Lipid species detected in untreated macrophages from RAGE (Ager) knockout mice

Macrophages were taken from mice lacking RAGE, the receptor for advanced glycation end products, and left untreated. RAGE is a pattern-recognition receptor on immune cells that binds glycated proteins and several danger signals and promotes inflammatory signalling. The study compared these cells with wild-type macrophages and examined their lipid response to palmitate plus oleate and to adipocyte-conditioned medium. Lipids were measured by reversed-phase LC-MS in positive ion mode.

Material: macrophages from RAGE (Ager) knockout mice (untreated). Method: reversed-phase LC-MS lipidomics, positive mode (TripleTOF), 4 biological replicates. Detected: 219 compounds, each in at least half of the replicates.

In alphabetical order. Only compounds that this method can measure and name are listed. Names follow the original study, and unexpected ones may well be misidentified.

  CE 18:1
  CE 20:5
  CE 22:5
  DG 30:0
  DG 30:1
  DG 31:0
  DG 31:1
  DG 32:0
  DG 32:1
  DG 32:2
  DG 33:0
  DG 33:1
  DG 33:2
  DG 34:0
  DG 34:2
  DG 34:3
  DG 35:0
  DG 35:1
  DG 35:2
  DG 36:0
  DG 36:1
  DG 36:2
  DG 36:3
  DG 36:4
  DG 36:5
  DG 36:6
  DG 37:1
  DG 37:5
  DG 38:0
  DG 38:2
  DG 38:3
  DG 38:4
  DG 38:5
  DG 38:6
  DG 38:7
  DG 40:0
  DG 40:1
  DG 40:4
  DG 40:5
  DG 40:6
  DG 40:7
  DG 40:8
  DG 42:0
  DG 42:4
  LPC 14:0
  LPC 15:0
  LPC 16:0
  LPC 16:1
  LPC 18:0
  LPC 18:1
  LPC 18:2
  LPC 18:3
  LPC 19:0
  LPC 20:0
  LPC 20:1
  LPC 20:5
  LPC 22:6
  LPC 24:0
  LPC 24:1
  LPC 26:1
  LPC P-18:0
  LPE 16:0
  LPE 17:0
  LPE 18:0
  LPE 18:1
  LPE 18:2
  LPE 20:3
  LPE 20:4
  LPE 22:4
  LPE 22:5
  PC 32:0
  PC 32:2
  PC 36:2
  PC 38:7
  PE 30:1
  PE 31:0
  PE 31:1
  PE 31:2
  PE 32:1
  PE 32:2
  PE 33:0
  PE 33:1
  PE 34:1
  PE 34:2
  PE 34:4
  PE 35:2
  PE 35:3
  PE 35:4
  PE 36:1
  PE 36:2
  PE 36:4
  PE 37:3
  PE 37:5
  PE 38:1
  PE 38:3
  PE 38:4
  PE 38:5
  PE 38:6
  PE 38:7
  PE 40:1
  PE 40:2
  PE 40:4
  PE 40:7
  PE 42:3
  PE 42:6
  PE P-30:0
  PE P-31:0
  PE P-34:0
  PE P-34:1
  PE P-36:1
  PE P-36:2
  PE P-36:3
  PE P-36:4
  PE P-38:3
  PE P-38:4
  PE P-38:6
  PE P-40:5
  SM 30:1
  SM 31:1
  SM 32:0
  SM 32:1
  SM 32:2
  SM 33:1
  SM 33:2
  SM 34:1
  SM 34:2
  SM 35:2
  SM 36:0
  SM 36:1
  SM 37:1
  SM 37:2
  SM 38:0
  SM 38:1
  SM 38:2
  SM 38:4
  SM 39:1
  SM 39:2
  SM 40:0
  SM 40:1
  SM 40:4
  SM 41:0
  SM 41:1
  SM 41:2
  SM 42:1
  SM 42:2
  SM 42:4
  SM 43:1
  SM 43:2
  SM 44:1
  SM 44:2
  TG 42:0
  TG 42:1
  TG 44:1
  TG 44:2
  TG 46:0
  TG 46:1
  TG 46:2
  TG 46:3
  TG 48:0
  TG 48:1
  TG 48:2
  TG 48:3
  TG 49:0
  TG 49:1
  TG 49:2
  TG 49:3
  TG 50:0
  TG 50:1
  TG 50:2
  TG 50:3
  TG 50:4
  TG 50:5
  TG 51:1
  TG 51:2
  TG 51:3
  TG 51:4
  TG 52:0
  TG 52:1
  TG 52:2
  TG 52:3
  TG 52:4
  TG 52:5
  TG 52:6
  TG 53:0
  TG 53:2
  TG 53:3
  TG 53:4
  TG 53:5
  TG 54:1
  TG 54:2
  TG 54:3
  TG 54:4
  TG 54:5
  TG 54:6
  TG 54:7
  TG 54:8
  TG 55:4
  TG 55:6
  TG 56:3
  TG 56:4
  TG 56:5
  TG 56:6
  TG 56:7
  TG 56:8
  TG 56:9
  TG 58:1
  TG 58:10
  TG 58:2
  TG 58:3
  TG 58:4
  TG 58:5
  TG 58:6
  TG 58:7
  TG 58:8
  TG 58:9
  TG 60:11
  TG 60:12
  TG 60:4
  TG 60:9

Most of the listed species are triacylglycerols, diacylglycerols and sphingomyelins. Ethanolamine plasmalogens such as PE P-38:4 and PE P-36:4 are also present. Diacyl phosphatidylcholines are poorly represented, and abundant species like PC 34:1 are not among the listed species.